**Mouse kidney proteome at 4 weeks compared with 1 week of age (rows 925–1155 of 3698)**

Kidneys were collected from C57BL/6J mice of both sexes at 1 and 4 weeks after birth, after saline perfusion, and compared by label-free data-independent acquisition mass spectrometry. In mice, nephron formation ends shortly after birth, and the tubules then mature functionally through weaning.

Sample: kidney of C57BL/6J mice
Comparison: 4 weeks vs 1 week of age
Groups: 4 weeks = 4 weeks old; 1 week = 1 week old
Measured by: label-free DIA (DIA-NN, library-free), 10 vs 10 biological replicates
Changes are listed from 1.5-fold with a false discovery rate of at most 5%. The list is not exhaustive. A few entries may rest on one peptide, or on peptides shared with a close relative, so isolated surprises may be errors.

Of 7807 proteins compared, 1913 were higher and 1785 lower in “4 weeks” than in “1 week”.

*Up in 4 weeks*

| Symbol | Protein id | Name | Fold | Consistent replicates | q |
| --- | --- | --- | --- | --- | --- |
| Card19 | Q9D1I2 | Caspase recruitment domain-containing protein 19 | 3.2× | 10/10 | 4e-17 |
| Kcnj16 | Q9Z307 | Inward rectifier potassium channel 16 | 3.2× | 10/10 | 6e-08 |
| Ndufa5 | Q9CPP6 | NADH dehydrogenase [ubiquinone] 1 alpha subcomplex subunit 5 | 3.2× | 10/10 | 7e-20 |
| Micu3 | Q9CTY5 | Calcium uptake protein 3, mitochondrial | 3.2× | 10/10 | 8e-14 |
| Aqp2 | P56402 | Aquaporin-2 | 3.2× | 10/10 | 8e-09 |
| Slc17a1 | Q61983 | Sodium-dependent phosphate transport protein 1 | 3.2× | 10/10 | 8e-10 |
| Cox4i1 | P19783 | Cytochrome c oxidase subunit 4 isoform 1, mitochondrial | 3.1× | 10/10 | 9e-21 |
| Zfp872 | Q3UVL3 | Zinc finger protein 872 | 3.1× | 10/10 | 4e-18 |
| Ppp1r16a | Q923M0 | Protein phosphatase 1 regulatory subunit 16A | 3.1× | 3/3 | 4e-05 |
| Eva1a | Q91WM6 | Protein eva-1 homolog A | 3.1× | 10/10 | 2e-10 |
| Ndufa6 | Q9CQZ5 | NADH dehydrogenase [ubiquinone] 1 alpha subcomplex subunit 6 | 3.1× | 10/10 | 5e-15 |
| Cd209g | D3Z5D4 | CD209g antigen | 3.1× | 10/10 | 3e-17 |
| C2cd2l | Q80X80 | Phospholipid transfer protein C2CD2L | 3.1× | 10/10 | 3e-17 |
| Ndufs1 | Q91VD9 | NADH-ubiquinone oxidoreductase 75 kDa subunit, mitochondrial | 3.1× | 10/10 | 3e-21 |
| Abcc6 | Q9R1S7 | ATP-binding cassette sub-family C member 6 | 3.1× | 10/10 | 0.003 |
| Acot13 | Q9CQR4 | Acyl-coenzyme A thioesterase 13 | 3.1× | 10/10 | 6e-21 |
| Hacl1 | Q9QXE0 | 2-hydroxyacyl-CoA lyase 1 | 3.1× | 10/10 | 4e-14 |
| Pyroxd2 | Q3U4I7 | Pyridine nucleotide-disulfide oxidoreductase domain-containing protein 2 | 3.1× | 10/10 | 8e-19 |
| Ndufa1 | O35683 | NADH dehydrogenase [ubiquinone] 1 alpha subcomplex subunit 1 | 3.1× | 10/10 | 8e-15 |
| Ak3 | Q9WTP7 | GTP:AMP phosphotransferase AK3, mitochondrial | 3.1× | 10/10 | 4e-23 |
| Sucla2 | Q9Z2I9 | Succinate--CoA ligase [ADP-forming] subunit beta, mitochondrial | 3.1× | 10/10 | 3e-21 |
| Fggy | A2AJL3 | FGGY carbohydrate kinase domain-containing protein | 3.1× | 10/10 | 4e-20 |
| Cox6c | Q9CPQ1 | Cytochrome c oxidase subunit 6C | 3.1× | 10/10 | 4e-16 |
| Sdhd | Q9CXV1 | Succinate dehydrogenase [ubiquinone] cytochrome b small subunit, mitochondrial | 3.1× | 10/10 | 3e-20 |
| Aifm1 | Q9Z0X1 | Apoptosis-inducing factor 1, mitochondrial | 3.1× | 10/10 | 1e-21 |
| Ndufs8 | Q8K3J1 | NADH dehydrogenase [ubiquinone] iron-sulfur protein 8, mitochondrial | 3.1× | 10/10 | 1e-21 |
| Pdzk1 | Q9JIL4 | Na(+)/H(+) exchange regulatory cofactor NHE-RF3 | 3.1× | 10/10 | 4e-22 |
| Etfrf1 | Q91V16 | Electron transfer flavoprotein regulatory factor 1 | 3.1× | 10/10 | 2e-16 |
| Echdc3 | Q9D7J9 | Enoyl-CoA hydratase domain-containing protein 3, mitochondrial | 3.1× | 10/10 | 1e-19 |
| Slc5a10 | Q5SWY8 | Sodium/mannose cotransporter SLC5A10 | 3.1× | 10/10 | 1e-15 |
| Abhd14b | Q8VCR7 | Putative protein-lysine deacylase ABHD14B | 3.1× | 10/10 | 3e-22 |
| Mttp | O08601 | Microsomal triglyceride transfer protein large subunit | 3.1× | 10/10 | 9e-07 |
| Sdha | Q8K2B3 | Succinate dehydrogenase [ubiquinone] flavoprotein subunit, mitochondrial | 3.1× | 10/10 | 3e-21 |
| Sdhb | Q9CQA3 | Succinate dehydrogenase [ubiquinone] iron-sulfur subunit, mitochondrial | 3.1× | 10/10 | 5e-20 |
| Lap3 | Q9CPY7 | Cytosol aminopeptidase | 3.1× | 10/10 | 6e-18 |
| Ndufs2 | Q91WD5 | NADH dehydrogenase [ubiquinone] iron-sulfur protein 2, mitochondrial | 3.1× | 10/10 | 2e-21 |
| Bsg | P18572 | Basigin | 3.1× | 10/10 | 1e-19 |
| Nceh1 | Q8BLF1 | Neutral cholesterol ester hydrolase 1 | 3.1× | 10/10 | 1e-18 |
| Got1 | P05201 | Aspartate aminotransferase, cytoplasmic | 3.1× | 10/10 | 2e-21 |
| Oxsm | Q9D404 | 3-oxoacyl-[acyl-carrier-protein] synthase, mitochondrial | 3.1× | 10/10 | 1e-18 |
| Galnt17 | Q7TT15 | Polypeptide N-acetylgalactosaminyltransferase 17 | 3.1× | 10/10 | 7e-15 |
| Aadat | Q9WVM8 | Kynurenine/alpha-aminoadipate aminotransferase, mitochondrial | 3.1× | 10/10 | 2e-14 |
| Ndufa13 | Q9ERS2 | NADH dehydrogenase [ubiquinone] 1 alpha subcomplex subunit 13 | 3.1× | 10/10 | 1e-19 |
| Adhfe1 | Q8R0N6 | Hydroxyacid-oxoacid transhydrogenase, mitochondrial | 3.1× | 10/10 | 7e-22 |
| Mlycd | Q99J39 | Malonyl-CoA decarboxylase, mitochondrial | 3.1× | 10/10 | 1e-18 |
| Kynu | Q9CXF0 | Kynureninase | 3.1× | 10/10 | 2e-16 |
| Mecr | Q9DCS3 | Enoyl-[acyl-carrier-protein] reductase, mitochondrial | 3.1× | 10/10 | 2e-22 |
| Sdhc | Q9CZB0 | Succinate dehydrogenase cytochrome b560 subunit, mitochondrial | 3.1× | 10/10 | 2e-18 |
| Ndufc2 | Q9CQ54 | NADH dehydrogenase [ubiquinone] 1 subunit C2 | 3.1× | 10/10 | 3e-17 |
| Hmgcl | P38060 | Hydroxymethylglutaryl-CoA lyase, mitochondrial | 3.1× | 10/10 | 6e-21 |
| Bpnt1 | Q9Z0S1 | 3'(2'),5'-bisphosphate nucleotidase 1 | 3.1× | 10/10 | 1e-19 |
| Tmem65 | Q4VAE3 | Transmembrane protein 65 | 3.1× | 10/10 | 2e-11 |
| Aldh7a1 | Q9DBF1 | Alpha-aminoadipic semialdehyde dehydrogenase | 3.1× | 10/10 | 4e-19 |
| Ndufb3 | Q9CQZ6 | NADH dehydrogenase [ubiquinone] 1 beta subcomplex subunit 3 | 3× | 10/10 | 2e-21 |
| Ndufa11 | Q9D8B4 | NADH dehydrogenase [ubiquinone] 1 alpha subcomplex subunit 11 | 3× | 10/10 | 3e-18 |
| Aspa | Q8R3P0 | Aspartoacylase | 3× | 10/10 | 9e-21 |
| Rmnd1 | Q8CI78 | Required for meiotic nuclear division protein 1 homolog | 3× | 10/10 | 3e-17 |
| Mep1a | P28825 | Meprin A subunit alpha | 3× | 10/10 | 7e-21 |
| Gstz1 | Q9WVL0 | Maleylacetoacetate isomerase | 3× | 10/10 | 1e-20 |
| Tmem135 | Q9CYV5 | Transmembrane protein 135 | 3× | 10/10 | 2e-17 |
| Slc25a45 | Q8CFJ7 | Solute carrier family 25 member 45 | 3× | 10/10 | 3e-18 |
| Lipe | P54310 | Hormone-sensitive lipase | 3× | 10/10 | 1e-06 |
| Gcat | O88986 | 2-amino-3-ketobutyrate coenzyme A ligase, mitochondrial | 3× | 10/10 | 7e-20 |
| Ndufv3 | Q8BK30 | NADH dehydrogenase [ubiquinone] flavoprotein 3, mitochondrial | 3× | 10/10 | 9e-17 |
| Atp5f1b | P56480 | ATP synthase F(1) complex catalytic subunit beta, mitochondrial | 3× | 10/10 | 6e-22 |
| Smtnl1 | Q99LM3 | Smoothelin-like protein 1 | 3× | 6/6 | 2e-06 |
| Uqcrb | Q9D855 | Cytochrome b-c1 complex subunit 7 | 3× | 10/10 | 2e-18 |
| Ndufb10 | Q9DCS9 | NADH dehydrogenase [ubiquinone] 1 beta subcomplex subunit 10 | 3× | 10/10 | 6e-21 |
| Uqcrc2 | Q9DB77 | Cytochrome b-c1 complex subunit 2, mitochondrial | 3× | 10/10 | 5e-22 |
| Aqp4 | P55088 | Aquaporin-4 | 3× | 10/10 | 2e-12 |
| Gpd2 | Q64521 | Glycerol-3-phosphate dehydrogenase, mitochondrial | 3× | 10/10 | 1e-19 |
| Dhdh | Q9DBB8 | Trans-1,2-dihydrobenzene-1,2-diol dehydrogenase | 3× | 10/10 | 1e-12 |
| Mcee | Q9D1I5 | Methylmalonyl-CoA epimerase, mitochondrial | 3× | 10/10 | 1e-16 |
| Slc22a2 | O70577 | Solute carrier family 22 member 2 | 3× | 10/10 | 2e-14 |
| Suclg1 | Q9WUM5 | Succinate--CoA ligase [ADP/GDP-forming] subunit alpha, mitochondrial | 3× | 10/10 | 5e-19 |
| Sim1 | Q61045 | Single-minded homolog 1 | 3× | 10/10 | 2e-17 |
| Abcc4 | E9Q236 | ATP-binding cassette sub-family C member 4 | 3× | 10/10 | 8e-14 |
| Ndufa2 | Q9CQ75 | NADH dehydrogenase [ubiquinone] 1 alpha subcomplex subunit 2 | 3× | 10/10 | 6e-18 |
| Tubb3 | Q9ERD7 | Tubulin beta-3 chain | 3× | 5/6 | 0.001 |
| Slc25a10 | Q9QZD8 | Mitochondrial dicarboxylate carrier | 3× | 10/10 | 1e-18 |
| Ndufb11 | O09111 | NADH dehydrogenase [ubiquinone] 1 beta subcomplex subunit 11, mitochondrial | 3× | 10/10 | 1e-17 |
| Ndufa12 | Q7TMF3 | NADH dehydrogenase [ubiquinone] 1 alpha subcomplex subunit 12 | 3× | 10/10 | 3e-22 |
| Clcnkb | Q9WUB6 | Chloride channel protein ClC-Kb | 3× | 10/10 | 9e-17 |
| Slc7a7 | Q9Z1K8 | Y+L amino acid transporter 1 | 3× | 10/10 | 1e-19 |
| Cars2 | Q8BYM8 | Probable cysteine--tRNA ligase, mitochondrial | 3× | 10/10 | 6e-12 |
| Ndufa8 | Q9DCJ5 | NADH dehydrogenase [ubiquinone] 1 alpha subcomplex subunit 8 | 3× | 10/10 | 4e-19 |
| Ndufs5 | Q99LY9 | NADH dehydrogenase [ubiquinone] iron-sulfur protein 5 | 3× | 10/10 | 8e-21 |
| Abhd11 | Q8K4F5 | sn-1-specific diacylglycerol lipase ABHD11 | 3× | 10/10 | 1e-18 |
| Ndufs6 | P52503 | NADH dehydrogenase [ubiquinone] iron-sulfur protein 6, mitochondrial | 3× | 10/10 | 5e-17 |
| Atp5pd | Q9DCX2 | ATP synthase peripheral stalk subunit d, mitochondrial | 3× | 10/10 | 6e-20 |
| Atp5mg | Q9CPQ8 | ATP synthase F(0) complex subunit g, mitochondrial | 3× | 10/10 | 3e-17 |
| Atp5mf | P56135 | ATP synthase F(0) complex subunit f, mitochondrial | 3× | 10/10 | 1e-19 |
| Ogdh | Q60597 | 2-oxoglutarate dehydrogenase complex component E1 | 3× | 10/10 | 7e-22 |
| Ndufaf3 | Q9JKL4 | NADH dehydrogenase [ubiquinone] 1 alpha subcomplex assembly factor 3 | 3× | 10/10 | 2e-17 |
| Sfxn1 | Q99JR1 | Sideroflexin-1 | 3× | 10/10 | 3e-21 |
| Pllp | Q9DCU2 | Plasmolipin | 3× | 10/10 | 2e-06 |
| Acadm | P45952 | Medium-chain specific acyl-CoA dehydrogenase, mitochondrial | 3× | 10/10 | 6e-20 |
| Shmt2 | Q9CZN7 | Serine hydroxymethyltransferase, mitochondrial | 3× | 10/10 | 8e-21 |
| Nit1 | Q8VDK1 | Deaminated glutathione amidase | 3× | 10/10 | 7e-21 |
| Aldob | Q91Y97 | Fructose-bisphosphate aldolase B | 3× | 10/10 | 2e-19 |
| Galm | Q8K157 | Galactose mutarotase | 2.9× | 10/10 | 4e-20 |
| Ndufa10 | Q99LC3 | NADH dehydrogenase [ubiquinone] 1 alpha subcomplex subunit 10, mitochondrial | 2.9× | 10/10 | 4e-20 |
| Kcnt1 | Q6ZPR4 | Potassium channel subfamily T member 1 | 2.9× | 10/10 | 2e-14 |
| Phyh | O35386 | Phytanoyl-CoA dioxygenase, peroxisomal | 2.9× | 10/10 | 8e-16 |
| Dlat | Q8BMF4 | Dihydrolipoyllysine-residue acetyltransferase component of pyruvate dehydrogenase complex, mitochondrial | 2.9× | 10/10 | 2e-21 |
| Dlst | Q9D2G2 | Dihydrolipoyllysine-residue succinyltransferase component of 2-oxoglutarate dehydrogenase complex, mitochondrial | 2.9× | 10/10 | 4e-21 |
| Hibch | Q8QZS1 | 3-hydroxyisobutyryl-CoA hydrolase, mitochondrial | 2.9× | 10/10 | 2e-20 |
| Ndufb4 | Q9CQC7 | NADH dehydrogenase [ubiquinone] 1 beta subcomplex subunit 4 | 2.9× | 10/10 | 2e-20 |
| Mep1b | Q61847 | Meprin A subunit beta | 2.9× | 10/10 | 7e-20 |
| Cyc1 | Q9D0M3 | Cytochrome c1, heme protein, mitochondrial | 2.9× | 10/10 | 9e-18 |
| Entpd5 | Q9WUZ9 | Ectonucleoside triphosphate diphosphohydrolase 5 | 2.9× | 10/10 | 1e-17 |
| Mtnd4 | P03911 | NADH-ubiquinone oxidoreductase chain 4 | 2.9× | 10/10 | 2e-15 |
| Ndufb5 | Q9CQH3 | NADH dehydrogenase [ubiquinone] 1 beta subcomplex subunit 5, mitochondrial | 2.9× | 10/10 | 6e-21 |
| Cth | Q8VCN5 | Cystathionine gamma-lyase | 2.9× | 10/10 | 1e-19 |
| Slc25a12 | Q8BH59 | Electrogenic aspartate/glutamate antiporter SLC25A12, mitochondrial | 2.9× | 10/10 | 3e-19 |

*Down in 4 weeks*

| Symbol | Accession | Protein | Fold | Consistent replicates | q |
| --- | --- | --- | --- | --- | --- |
| Rbpj | P31266 | Recombining binding protein suppressor of hairless | 2.3× | 9/9 | 3e-12 |
| Akt3 | Q9WUA6 | RAC-gamma serine/threonine-protein kinase | 2.3× | 6/6 | 3e-09 |
| Bclaf1 | Q8K019 | Bcl-2-associated transcription factor 1 | 2.3× | 10/10 | 3e-16 |
| Scarf1 | Q5ND28 | Scavenger receptor class F member 1 | 2.3× | 4/4 | 1e-05 |
| Tsc22d1 | P62500 | TSC22 domain family protein 1 | 2.3× | 10/10 | 5e-17 |
| Papln | Q9EPX2 | Papilin | 2.3× | 10/10 | 2e-09 |
| Zmym2 | Q9CU65 | Zinc finger MYM-type protein 2 | 2.3× | 9/9 | 2e-08 |
| Q5XFZ0 | Q5XFZ0 | UPF0711 protein C18orf21 homolog | 2.3× | 4/4 | 2e-05 |
| Tubb5 | P99024 | Tubulin beta-5 chain | 2.3× | 10/10 | 2e-17 |
| Klf13 | Q9JJZ6 | Krueppel-like factor 13 | 2.3× | 6/6 | 3e-07 |
| Setd1a | E9PYH6 | Histone-lysine N-methyltransferase SETD1A | 2.3× | 8/8 | 6e-07 |
| Nes | Q6P5H2 | Nestin | 2.3× | 10/10 | 3e-19 |
| Scaf1 | Q5U4C3 | Splicing factor, arginine/serine-rich 19 | 2.3× | 7/7 | 9e-09 |
| Ints12 | Q9D168 | Integrator complex subunit 12 | 2.3× | 5/5 | 1e-07 |
| Ints4 | Q8CIM8 | Integrator complex subunit 4 | 2.3× | 10/10 | 1e-12 |
| Mical1 | Q8VDP3 | [F-actin]-monooxygenase MICAL1 | 2.3× | 9/9 | 1e-11 |
| Nt5c3b | Q3UFY7 | 7-methylguanosine phosphate-specific 5'-nucleotidase | 2.3× | 10/10 | 8e-16 |
| Tle1 | Q62440 | Transducin-like enhancer protein 1 | 2.3× | 3/3 | 6e-05 |
| Colgalt1 | Q8K297 | Procollagen galactosyltransferase 1 | 2.3× | 10/10 | 1e-18 |
| Rps19bp1 | Q8C6B9 | Active regulator of SIRT1 | 2.3× | 10/10 | 2e-13 |
| Bcl2 | P10417 | Apoptosis regulator Bcl-2 | 2.3× | 10/10 | 7e-13 |
| H2bc26/H2bu2 | Q8CGP0 | Histone H2B type 3-B | 2.3× | 10/10 | 3e-15 |
| Nfxl1 | E9Q8I7 | Nuclear transcription factor, X-box-binding-like 1 | 2.3× | 4/4 | 2e-06 |
| Serpinf2 | Q61247 | Alpha-2-antiplasmin | 2.3× | 10/10 | 8e-08 |
| Nedd1 | P33215 | Protein NEDD1 | 2.3× | 4/4 | 7e-08 |
| Olfml3 | Q8BK62 | Olfactomedin-like protein 3 | 2.3× | 9/9 | 8e-07 |
| Nvl | Q9DBY8 | Nuclear valosin-containing protein-like | 2.3× | 10/10 | 2e-09 |
| Brf1 | Q8CFK2 | Transcription factor IIIB 90 kDa subunit | 2.3× | 2/2 | 0.0003 |
| Rbms2 | Q8VC70 | RNA-binding motif, single-stranded-interacting protein 2 | 2.3× | 10/10 | 7e-14 |
| Macroh2a2 | Q8CCK0 | Core histone macro-H2A.2 | 2.3× | 10/10 | 3e-12 |
| Zdbf2 | Q5SS00 | DBF4-type zinc finger-containing protein 2 homolog | 2.3× | 10/10 | 5e-12 |
| Fam76b | Q80XP8 | Protein FAM76B | 2.3× | 10/10 | 3e-10 |
| Hnrnpm | Q9D0E1 | Heterogeneous nuclear ribonucleoprotein M | 2.3× | 10/10 | 7e-17 |
| Psme3ip1 | Q91WE2 | PSME3-interacting protein | 2.3× | 7/7 | 6e-07 |
| Itgb2 | P11835 | Integrin beta-2 | 2.3× | 3/3 | 0.001 |
| Smad1 | P70340 | Mothers against decapentaplegic homolog 1 | 2.3× | 9/10 | 0.0002 |
| Zfx | P17012 | Zinc finger X-chromosomal protein | 2.3× | 8/8 | 2e-06 |
| Xpo6 | Q924Z6 | Exportin-6 | 2.3× | 10/10 | 5e-08 |
| Qtrt1 | Q9JMA2 | Queuine tRNA-ribosyltransferase catalytic subunit 1 | 2.3× | 9/9 | 2e-08 |
| Fut11 | Q8BHC9 | GDP-fucose protein O-fucosyltransferase 4 | 2.3× | 10/10 | 3e-10 |
| Polr3k | Q9CQZ7 | DNA-directed RNA polymerase III subunit RPC10 | 2.3× | 3/3 | 0.0001 |
| Ssbp2 | Q9CYZ8 | Single-stranded DNA-binding protein 2 | 2.3× | 9/9 | 4e-09 |
| Smarce1 | O54941 | SWI/SNF-related matrix-associated actin-dependent regulator of chromatin subfamily E member 1 | 2.3× | 10/10 | 8e-16 |
| Zc3h13 | E9Q784 | Zinc finger CCCH domain-containing protein 13 | 2.3× | 8/8 | 5e-07 |
| Gng5 | Q80SZ7 | Guanine nucleotide-binding protein G(I)/G(S)/G(O) subunit gamma-5 | 2.3× | 8/8 | 7e-05 |
| Pgam5 | Q8BX10 | Serine/threonine-protein phosphatase PGAM5, mitochondrial | 2.3× | 10/10 | 2e-11 |
| Anapc1 | P53995 | Anaphase-promoting complex subunit 1 | 2.3× | 10/10 | 4e-15 |
| Dcp1a | Q91YD3 | mRNA-decapping enzyme 1A | 2.3× | 10/10 | 2e-11 |
| Trim24 | Q64127 | Transcription intermediary factor 1-alpha | 2.3× | 10/10 | 1e-06 |
| Tmsb4x | P20065 | Thymosin beta-4 | 2.3× | 7/7 | 0.009 |
| Casp7 | P97864 | Caspase-7 | 2.3× | 10/10 | 1e-14 |
| Dnajc10 | Q9DC23 | DnaJ homolog subfamily C member 10 | 2.3× | 10/10 | 2e-15 |
| Serf2 | P84102 | Small EDRK-rich factor 2 | 2.3× | 9/9 | 3e-10 |
| Cdk9 | Q99J95 | Cyclin-dependent kinase 9 | 2.2× | 10/10 | 4e-08 |
| Prcc | Q9EQC8 | Papillary Renal Cell carcinoma (Translocation-associated) | 2.2× | 8/8 | 7e-06 |
| Ksr1 | Q61097 | Kinase suppressor of Ras 1 | 2.2× | 2/2 | 0.0003 |
| Arnt2 | Q61324 | Aryl hydrocarbon receptor nuclear translocator 2 | 2.2× | 2/2 | 0.0007 |
| Lama2 | Q60675 | Laminin subunit alpha-2 | 2.2× | 10/10 | 5e-11 |
| Dennd6a | Q8BH65 | Protein DENND6A | 2.2× | 8/8 | 1e-06 |
| Kdm3b | Q6ZPY7 | Lysine-specific demethylase 3B | 2.2× | 9/9 | 4e-07 |
| Phf10 | Q9D8M7 | PHD finger protein 10 | 2.2× | 5/5 | 3e-06 |
| Pabir1 | Q9DB52 | P2R1A-PPP2R2A-interacting phosphatase regulator 1 | 2.2× | 2/2 | 0.03 |
| Ahi1 | Q8K3E5 | Jouberin | 2.2× | 7/7 | 1e-08 |
| Cdk6 | Q64261 | Cyclin-dependent kinase 6 | 2.2× | 10/10 | 2e-14 |
| Dgkh | D3YXJ0 | Diacylglycerol kinase eta | 2.2× | 4/4 | 8e-06 |
| Bzw2 | Q91VK1 | eIF5-mimic protein 1 | 2.2× | 10/10 | 5e-16 |
| Banp | Q8VBU8 | Protein BANP | 2.2× | 3/3 | 6e-06 |
| Popdc3 | Q9ES81 | Popeye domain-containing protein 3 | 2.2× | 4/4 | 3e-09 |
| Fndc3b | Q6NWW9 | Fibronectin type III domain-containing protein 3B | 2.2× | 10/10 | 6e-12 |
| Xpo5 | Q924C1 | Exportin-5 | 2.2× | 10/10 | 3e-18 |
| Sipa1 | P46062 | Signal-induced proliferation-associated protein 1 | 2.2× | 6/6 | 5e-09 |
| Agpat4 | Q8K4X7 | 1-acyl-sn-glycerol-3-phosphate acyltransferase delta | 2.2× | 8/8 | 8e-08 |
| Myef2 | Q8C854 | Myelin expression factor 2 | 2.2× | 10/10 | 2e-16 |
| Serpina1b | P22599 | Alpha-1-antitrypsin 1-2 | 2.2× | 10/10 | 6e-07 |
| Crebbp | P45481 | Histone lysine acetyltransferase CREBBP | 2.2× | 10/10 | 8e-15 |
| Cnot2 | Q8C5L3 | CCR4-NOT transcription complex subunit 2 | 2.2× | 10/10 | 2e-07 |
| Ilf3 | Q9Z1X4 | Interleukin enhancer-binding factor 3 | 2.2× | 10/10 | 4e-19 |
| Igkv1-110 | A0A0B4J1I0 | Immunoglobulin kappa variable 1-99 | 2.2× | 4/4 | 0.0001 |
| Saal1 | Q9D2C2 | Protein SAAL1 | 2.2× | 10/10 | 6e-12 |
| Ighv1-81 | A0A075B5Y4 | Immunoglobulin heavy variable 1-81 | 2.2× | 5/5 | 0.0004 |
| Wiz | O88286 | Protein Wiz | 2.2× | 4/4 | 1e-05 |
| Sparc | P07214 | SPARC | 2.2× | 10/10 | 6e-15 |
| Znf629 | Q6A085 | Zinc finger protein 629 | 2.2× | 7/7 | 0.005 |
| Ube2i | P63280 | SUMO-conjugating enzyme UBC9 | 2.2× | 10/10 | 2e-18 |
| Srsf11 | E9Q6E5 | Serine and arginine-rich-splicing factor 11 | 2.2× | 10/10 | 2e-16 |
| Tk1 | P04184 | Thymidine kinase, cytosolic | 2.2× | 5/5 | 5e-06 |
| Map1b | P14873 | Microtubule-associated protein 1B | 2.2× | 10/10 | 1e-13 |
| Tsr1 | Q5SWD9 | Pre-rRNA-processing protein TSR1 homolog | 2.2× | 10/10 | 1e-11 |
| H3c1/H3c2 | P68433 | Histone H3.1 | 2.2× | 10/10 | 3e-09 |
| Fv4 | P11370 | Retrovirus-related Env polyprotein from Fv-4 locus | 2.2× | 10/10 | 3e-08 |
| Wdr18 | Q4VBE8 | WD repeat-containing protein 18 | 2.2× | 10/10 | 6e-12 |
| Nsmce4a | G3XA30 | Non-structural maintenance of chromosomes element 4 | 2.2× | 10/10 | 3e-09 |
| Plxnd1 | Q3UH93 | Plexin-D1 | 2.2× | 10/10 | 3e-15 |
| Hat1 | Q8BY71 | Histone acetyltransferase type B catalytic subunit | 2.2× | 9/9 | 1e-05 |
| Mecom | P14404 | Histone-lysine N-methyltransferase MECOM | 2.2× | 4/4 | 2e-05 |
| Med27 | Q9DB40 | Mediator of RNA polymerase II transcription subunit 27 | 2.2× | 8/8 | 3e-08 |
| Tmem119 | Q8R138 | Transmembrane protein 119 | 2.2× | 10/10 | 7e-11 |
| Ncald | Q91X97 | Neurocalcin-delta | 2.2× | 10/10 | 5e-16 |
| Dmap1 | Q9JI44 | DNA methyltransferase 1-associated protein 1 | 2.2× | 10/10 | 8e-08 |
| Prkra | Q9WTX2 | Interferon-inducible double-stranded RNA-dependent protein kinase activator A | 2.2× | 10/10 | 4e-14 |
| Srsf9 | Q9D0B0 | Serine/arginine-rich splicing factor 9 | 2.2× | 10/10 | 2e-17 |
| Ddx17 | Q501J6 | Probable ATP-dependent RNA helicase DDX17 | 2.2× | 10/10 | 4e-19 |
| Gla | P51569 | Alpha-galactosidase A | 2.2× | 8/8 | 2e-09 |
| Anapc2 | Q8BZQ7 | Anaphase-promoting complex subunit 2 | 2.2× | 10/10 | 1e-12 |
| Ptma | P26350 | Prothymosin alpha | 2.2× | 10/10 | 1e-08 |
| Rsf1 | E9PWW9 | Remodeling and spacing factor 1 | 2.2× | 9/9 | 6e-07 |
| Mgat4a | Q812G0 | Alpha-1,3-mannosyl-glycoprotein 4-beta-N-acetylglucosaminyltransferase A | 2.2× | 7/7 | 0.0003 |
| Ehmt2 | Q9Z148 | Histone-lysine N-methyltransferase EHMT2 | 2.2× | 5/5 | 3e-08 |
| Eml4 | Q3UMY5 | Echinoderm microtubule-associated protein-like 4 | 2.2× | 10/10 | 5e-17 |
| Pbrm1 | Q8BSQ9 | Protein polybromo-1 | 2.2× | 10/10 | 2e-12 |
| Rfc2 | Q9WUK4 | Replication factor C subunit 2 | 2.2× | 10/10 | 6e-10 |
| Ctsl | P06797 | Procathepsin L | 2.2× | 10/10 | 1e-11 |
| Nudt16l1 | Q8VHN8 | Tudor-interacting repair regulator protein | 2.2× | 10/10 | 9e-18 |
| Itga5 | P11688 | Integrin alpha-5 | 2.2× | 10/10 | 1e-12 |
| Map4k2 | Q61161 | Mitogen-activated protein kinase kinase kinase kinase 2 | 2.2× | 4/5 | 0.05 |
| Synpo2 | Q91YE8 | Synaptopodin-2 | 2.2× | 10/10 | 0.0002 |